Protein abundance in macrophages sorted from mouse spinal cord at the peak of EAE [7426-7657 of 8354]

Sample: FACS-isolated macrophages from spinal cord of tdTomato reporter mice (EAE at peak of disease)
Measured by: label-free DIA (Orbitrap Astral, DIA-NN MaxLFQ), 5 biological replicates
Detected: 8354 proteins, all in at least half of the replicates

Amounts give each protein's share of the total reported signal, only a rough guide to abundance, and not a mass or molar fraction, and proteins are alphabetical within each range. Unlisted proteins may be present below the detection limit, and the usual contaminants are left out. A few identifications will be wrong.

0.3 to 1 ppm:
ATP-binding cassette sub-family A member 7 (Abca7) [Q91V24]; ATP-binding cassette sub-family G member 3 (Abcg3) [Q99P81]; Actin maturation protease (Actmap) [J3QPC3]; Uncharacterized aarF domain-containing protein kinase 2 (Adck2) [Q6NSR3]; Adhesion G protein-coupled receptor G3 (Adgrg3) [Q8R0T6]; Ashwin (AI597479) [Q922M7]; tRNA (carboxymethyluridine(34)-5-O)-methyltransferase ALKBH8 (Alkbh8) [Q80Y20]; Archaemetzincin-1 (Amz1) [Q8BVF9]; Ankyrin repeat domain-containing protein 40 (Ankrd40) [Q5SUE8]; Ankyrin repeat domain-containing protein 54 (Ankrd54) [Q91WK7]; Anoctamin-8 (Ano8) [Q6PB70]; Rho GTPase-activating protein 39 (Arhgap39) [P59281]; Rho guanine nucleotide exchange factor 12 (Arhgef12) [Q8R4H2]; Atlastin-1 (Atl1) [Q8BH66]; Probable phospholipid-transporting ATPase IIA (Atp9a) [O70228]; ATP synthase subunit C lysine N-methyltransferase (Atpsckmt) [Q9D1Z3]; Ataxin-7-like protein 3B (Atxn7l3b) [Q3UD01]; Aurora kinase B (Aurkb) [O70126]; Cell death regulator Aven (Aven) [Q9D9K3]; RNA 5'-monophosphate methyltransferase (Bcdin3d) [Q91YP1]; B-cell lymphoma 6 protein homolog (Bcl6) [P41183]; BCL-6 corepressor (Bcor) [Q8CGN4]; RecQ-like DNA helicase BLM (Blm) [O88700]; Protein BTG1 (Btg1) [P62325]; Mitotic checkpoint serine/threonine-protein kinase BUB1 beta (Bub1b) [Q9Z1S0]; Calcium/calmodulin-dependent protein kinase type II subunit beta (Camk2b) [P28652]; Calmodulin-lysine N-methyltransferase (Camkmt) [Q3U2J5].
Caspase-12 (Casp12) [O08736]; Caveolin-2 (Cav2) [Q9WVC3]; E3 SUMO-protein ligase CBX4 (Cbx4) [O55187]; Coiled-coil domain-containing protein 174 (Ccdc174) [Q3U155]; Protein Daple (Ccdc88c) [Q6VGS5]; Cyclin-Q (Ccnq) [Q8QZR8]; Centriolar coiled-coil protein of 110 kDa (Ccp110) [Q7TSH4]; Myeloid cell surface antigen CD33 (Cd33) [Q63994]; Anaphase-promoting complex subunit CDC26 (Cdc26) [Q99JP4]; DNA replication factor Cdt1 (Cdt1) [Q8R4E9]; Cell adhesion molecule CEACAM1 (Ceacam1) [P31809]; Centrosomal protein of 63 kDa (Cep63) [Q3UPP8]; Cilia- and flagella-associated protein 410 (Cfap410) [Q8C6G1]; Chromosome transmission fidelity protein 8 homolog (Chtf8) [P0CG15]; Citron Rho-interacting kinase (Cit) [P49025]; Carboxymethylenebutenolidase homolog (Cmbl) [Q8R1G2]; Centlein (Cntln) [A2AM05]; Collagen alpha-3(IV) chain (Col4a3) [Q9QZS0]; Carboxypeptidase A4 (Cpa4) [Q6P8K8]; CREB-regulated transcription coactivator 2 (Crtc2) [Q3U182]; Alpha-crystallin B chain (Cryab) [P23927]; Putative hydrolase DDAH2 (Ddah2) [Q99LD8]; Death effector domain-containing protein (Dedd) [Q9Z1L3]; Disks large homolog 4 (Dlg4) [Q62108]; DnaJ homolog subfamily B member 5 (Dnajb5) [O89114]; DnaJ homolog subfamily C member 30, mitochondrial (Dnajc30) [P59041]; tRNA-dihydrouridine(16/17) synthase [NAD(P)(+)]-like (Dus1l) [Q8C2P3].
Dual specificity phosphatase 28 (Dusp28) [Q8BTR5]; Ectonucleoside triphosphate diphosphohydrolase 3 (Entpd3) [Q8BFW6]; Epsin-2 (Epn2) [Q8CHU3]; DNA excision repair protein ERCC-6 (Ercc6) [F8VPZ5]; Tissue factor (F3) [P20352]; F-box/LRR-repeat protein 14 (Fbxl14) [Q8BID8]; F-box/LRR-repeat protein 4 (Fbxl4) [Q8BH70]; FHF complex subunit HOOK-interacting protein 1B (Fhip1b) [Q3U2I3]; Peptidyl-prolyl cis-trans isomerase FKBP11 (Fkbp11) [Q9D1M7]; FLYWCH-type zinc finger-containing protein 1 (Flywch1) [Q8CI03]; Folliculin-interacting protein 2 (Fnip2) [Q80TD3]; Folylpolyglutamate synthase, mitochondrial (Fpgs) [P48760]; GATA zinc finger domain-containing protein 1 (Gatad1) [Q920S3]; Guanylate-binding protein 1 (Gbp1) [Q01514]; Glycine receptor subunit beta (Glrb) [P48168]; Germ cell-less protein-like 1 (Gmcl1) [Q920G9]; G patch domain-containing protein 3 (Gpatch3) [Q8BIY1]; G-protein coupled receptor 183 (Gpr183) [Q3U6B2]; General transcription factor 3C polypeptide 6 (Gtf3c6) [Q9D8P7]; Potassium/sodium hyperpolarization-activated cyclic nucleotide-gated channel 2 (Hcn2) [O88703]; Hematopoietically-expressed homeobox protein Hhex (Hhex) [P43120]; H2.0-like homeobox protein (Hlx) [Q61670]; SWI/SNF-related matrix-associated actin-dependent regulator of chromatin subfamily E member 1-related (Hmg20b) [Q9Z104]; High mobility group nucleosome-binding domain-containing protein 3 (Hmgn3) [Q9DCB1]; Iduronate 2-sulfatase (Ids) [Q08890]; Insulin-like growth factor 1 receptor (Igf1r) [Q60751]; Interleukin-13 receptor subunit alpha-1 (Il13ra1) [O09030].
Phosphatidylinositol polyphosphate 5-phosphatase type IV (Inpp5e) [Q9JII1]; Immunity-related GTPase family Q protein (Irgq) [Q8VIM9]; KAT8 regulatory NSL complex subunit 2 (Kansl2) [Q8BQR4]; Voltage-gated potassium channel KCNC3 (Kcnc3) [Q63959]; BTB/POZ domain-containing protein KCTD6 (Kctd6) [Q8BNL5]; Lysine-specific demethylase 6B (Kdm6b) [Q5NCY0]; Kinesin-like protein KIF1A (Kif1a) [P33173]; Kinesin-like protein KIF20B (Kif20b) [Q80WE4]; Kelch domain-containing protein 10 (Klhdc10) [Q6PAR0]; Kelch-like protein 42 (Klhl42) [Q8BFQ9]; Beta-1,3-N-acetylglucosaminyltransferase lunatic fringe (Lfng) [O09010]; Ligand of Numb protein X 2 (Lnx2) [Q91XL2]; Leucine-rich repeat-containing protein 42 (Lrrc42) [Q8R2U7]; Protein LSM14 homolog B (Lsm14b) [Q8CGC4]; Protein C1orf43 homolog (Ltap1) [Q8R092]; C-Jun-amino-terminal kinase-interacting protein 3 (Mapk8ip3) [Q9ESN9]; E3 ubiquitin-protein ligase MARCHF6 (Marchf6) [Q6ZQ89]; Mediator of RNA polymerase II transcription subunit 31 (Med31) [Q9CXU1]; Histidine protein methyltransferase 1 homolog (Mettl18) [Q9CZ09]; Malignant fibrous histiocytoma-amplified sequence 1 homolog (Mfhas1) [Q3V1N1]; Mesoderm induction early response protein 3 (Mier3) [Q3UHF3]; Corrinoid adenosyltransferase MMAB (Mmab) [Q9D273]; MAGUK p55 subfamily member 7 (Mpp7) [Q8BVD5]; Large ribosomal subunit protein bL35m (Mrpl35) [Q9CQL6]; Myocardin-related transcription factor A (Mrtfa) [Q8K4J6]; Membrane-spanning 4-domains subfamily A member 6C (Ms4a6c) [Q99N08]; Myb/SANT-like DNA-binding domain-containing protein 2 (Msantd2) [Q6NZR2].
Transcription termination factor 3, mitochondrial (Mterf3) [Q8R3J4]; Methionyl-tRNA formyltransferase, mitochondrial (Mtfmt) [Q9D799]; Methenyltetrahydrofolate synthase domain-containing protein (Mthfsd) [Q3URQ7]; Peptide chain release factor 1-like, mitochondrial (Mtrf1l) [Q8BJU9]; NEDD4-binding protein 2-like 1 (N4bp2l1) [Q3V2Q8]; N-alpha-acetyltransferase 11 (Naa11) [Q3UX61]; N-alpha-acetyltransferase 60 (Naa60) [Q9DBU2]; N-alpha-acetyltransferase 80 (Naa80) [Q9R123]; Nck-associated protein 5-like (Nckap5l) [Q6GQX2]; Nuclear receptor coactivator 4 (Ncoa4) [Q5U4H9]; Nuclear receptor coactivator 6 (Ncoa6) [Q9JL19]; Nuclear factor of activated T-cells, cytoplasmic 3 (Nfatc3) [P97305]; Magnesium transporter NIPA2 (Nipa2) [Q9JJC8]; Carboxyl-terminal PDZ ligand of neuronal nitric oxide synthase protein (Nos1ap) [Q9D3A8]; GATOR1 complex protein NPRL3 (Nprl3) [Q8VIJ8]; Nuclear receptor subfamily 4 group A member 3 (Nr4a3) [Q9QZB6]; Oxidized low-density lipoprotein receptor 1 (Olr1) [Q9EQ09]; Oligodendrocyte-myelin glycoprotein (Omg) [Q63912]; H-2 class I histocompatibility antigen, alpha chain (P01896); Platelet endothelial cell adhesion molecule (Pecam1) [Q08481]; PHD finger protein 20 (Phf20) [Q8BLG0]; E3 SUMO-protein ligase PIAS2 (Pias2) [Q8C5D8]; Phosphatidylinositol N-acetylglucosaminyltransferase subunit H (Pigh) [Q5M9N4]; Polycystin-2 (Pkd2) [O35245]; DNA polymerase delta subunit 4 (Pold4) [Q9CWP8]; DNA-directed RNA polymerase, mitochondrial (Polrmt) [Q8BKF1]; Proteasome maturation protein (Pomp) [Q9CQT5].
Protein O-mannosyl-transferase 1 (Pomt1) [Q8R2R1]; Phosphopantothenoylcysteine decarboxylase (Ppcdc) [Q8BZB2]; Protein phosphatase 1L (Ppm1l) [Q8BHN0]; Protein phosphatase 1M (Ppm1m) [Q8BU27]; Protein phosphatase 1 regulatory subunit 14A (Ppp1r14a) [Q91VC7]; Pyridine nucleotide-disulfide oxidoreductase domain-containing protein 2 (Pyroxd2) [Q3U4I7]; Rab-3A-interacting protein (Rab3ip) [Q68EF0]; Ras-related protein Rab-40C (Rab40c) [Q8VHQ4]; GEL complex subunit OPTI (Rab5if) [Q9CQT9]; Retinol-binding protein 1 (Rbp1) [Q00915]; Reticulocalbin-3 (Rcn3) [Q8BH97]; Arginine-glutamic acid dipeptide repeats protein (Rere) [Q80TZ9]; RNA exonuclease 1 homolog (Rexo1) [Q7TT28]; Regulator of G-protein signaling 12 (Rgs12) [Q8CGE9]; E3 ubiquitin ligase Rnf121 (Rnf121) [Q8R1Z9]; E3 ubiquitin-protein ligase RNF26 (Rnf26) [Q8BUH7]; E3 ubiquitin-protein ligase RNF5 (Rnf5) [O35445]; Ras-related GTP-binding protein D (Rragd) [Q7TT45]; Ribonucleoside-diphosphate reductase subunit M2 B (Rrm2b) [Q6PEE3]; Ribosomal RNA processing protein 36 homolog (Rrp36) [Q3UFY0]; RWD domain-containing protein 2A (Rwdd2a) [Q9D9S3]; Sentrin-specific protease 2 (Senp2) [Q91ZX6]; Alpha-1-antitrypsin 1-5 (Serpina1e) [Q00898]; SH2 domain-containing protein 1B (Sh2d1b) [O35324]; Sialic acid-binding Ig-like lectin 10 (Siglec10) [Q80ZE3]; Suppressor of IKBKE 1 (Sike1) [Q9CPR7]; Kidney mitochondrial carrier protein 1 (Slc25a30) [Q9CR58].
Mitochondrial coenzyme A transporter SLC25A42 (Slc25a42) [Q8R0Y8]; Proton-coupled amino acid transporter 2 (Slc36a2) [Q8BHK3]; Neutral amino acid uniporter 4 (Slc36a4) [Q8CH36]; Sodium- and chloride-dependent glycine transporter 2 (Slc6a5) [Q761V0]; Structure-specific endonuclease subunit SLX4 (Slx4) [Q6P1D7]; Beta-1-syntrophin (Sntb1) [Q99L88]; Spermatogenesis-associated protein 2-like protein (Spata2l) [Q8BNN1]; Spindle and centriole-associated protein 1 (Spice1) [Q8C804]; Signal peptide peptidase-like 2B (Sppl2b) [Q3TD49]; CMP-N-acetylneuraminate-beta-galactosamide-alpha-2,3-sialyltransferase 2 (St3gal2) [Q11204]; AMSH-like protease (Stambpl1) [Q76N33]; Metalloreductase STEAP4 (Steap4) [Q923B6]; Striatin-interacting proteins 2 (Strip2) [Q8C9H6]; Suppressor of fused homolog (Sufu) [Q9Z0P7]; SURP and G-patch domain-containing protein 2 (Sugp2) [Q8CH09]; Synemin (Synm) [Q70IV5]; Transcriptional adapter 1 (Tada1) [Q99LM9]; TATA box-binding protein-associated factor RNA polymerase I subunit A (Taf1a) [P97357]; TBC1 domain family member 12 (Tbc1d12) [Q6A039]; T-box transcription factor TBX21 (Tbx21) [Q9JKD8]; Transcobalamin-2 (Tcn2) [O88968]; Testis-expressed protein 30 (Tex30) [Q3TUU5]; Tight junction-associated protein 1 (Tjap1) [Q9DCD5]; Tight junction protein ZO-3 (Tjp3) [Q9QXY1]; TM2 domain-containing protein 2 (Tm2d2) [Q8R0I4]; Transmembrane protein 131-like (Tmem131l) [Q3U3D7]; Transmembrane protein 163 (Tmem163) [Q8C996].
Transmembrane protein 184B (Tmem184b) [Q8BG09]; Transmembrane protein 263 (Tmem263) [Q9DAM7]; Transmembrane protein 35B (Tmem35b) [Q3U0Y2]; Trinucleotide repeat-containing gene 6B protein (Tnrc6b) [Q8BKI2]; Triggering receptor expressed on myeloid cells 2 (Trem2) [Q99NH8]; Tripartite motif-containing protein 2 (Trim2) [Q9ESN6]; E3 ubiquitin-protein ligase TRIM8 (Trim8) [Q99PJ2]; TSC22 domain family protein 3 (Tsc22d3) [Q9Z2S7]; Tetraspanin-9 (Tspan9) [Q8BJU2]; 18S rRNA aminocarboxypropyltransferase (Tsr3) [Q5HZH2]; Tetratricopeptide repeat protein 14 (Ttc14) [Q9CSP9]; Gamma-taxilin (Txlng) [Q8BHN1]; Ubiquitin carboxyl-terminal hydrolase 2 (Usp2) [O88623]; Vang-like protein 2 (Vangl2) [Q91ZD4]; WD repeat and coiled-coil-containing protein (Wdcp) [Q6NV72]; WD repeat-containing protein 20 (Wdr20) [Q9D5R2]; WD repeat-containing protein 25 (Wdr25) [E9Q349]; WD repeat and SOCS box-containing protein 2 (Wsb2) [O54929]; Xylosyltransferase 1 (Xylt1) [Q811B1]; Zinc finger and BTB domain-containing protein 44 (Zbtb44) [Q8R0A2]; Palmitoyltransferase ZDHHC4 (Zdhhc4) [Q9D6H5]; Zinc finger MYM-type protein 5 (Zmym5) [Q3U2E2]; E3 ubiquitin-protein ligase ZNRF2 (Znrf2) [Q71FD5]; Zinc finger and SCAN domain-containing protein 21 (Zscan21) [Q07231]; Zinc finger-containing ubiquitin peptidase 1 (Zup1) [Q3T9Z9]; Outer kinetochore KNL1 complex subunit ZWINT (Zwint) [Q9CQU5].

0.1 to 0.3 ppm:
Calcium/calmodulin-dependent protein kinase type II subunit alpha (Camk2a) [P11798]; CMRF35-like molecule 3 (Cd300ld3) [Q6SJQ5]; Collagen alpha-1(IV) chain (Col4a1) [P02463]; Copine-6 (Cpne6) [Q9Z140]; UPF0462 protein C4orf33 homolog (D3Ertd751e) [Q8BGN2]; Fanconi anemia group D2 protein homolog (Fancd2) [Q80V62]; DNA replication complex GINS protein PSF2 (Gins2) [Q9D600]; Guanine nucleotide-binding protein G(z) subunit alpha (Gnaz) [O70443]; Transcription factor HIVEP3 (Hivep3) [A2A884]; Membrane-bound glycerophospholipid O-acyltransferase 2 (Mboat2) [Q8R3I2]; Nuclear protein MDM1 (Mdm1) [Q9D067]; Proline-rich transmembrane protein 2 (Prrt2) [E9PUL5]; Transcription factor RFX3 (Rfx3) [P48381]; Sorting nexin-25 (Snx25) [Q3ZT31]; T-cell activation Rho GTPase-activating protein (Tagap) [B2RWW0]; Ubiquitin-associated protein 1 (Ubap1) [Q8BH48].
Ubiquitin carboxyl-terminal hydrolase 28 (Usp28) [Q5I043].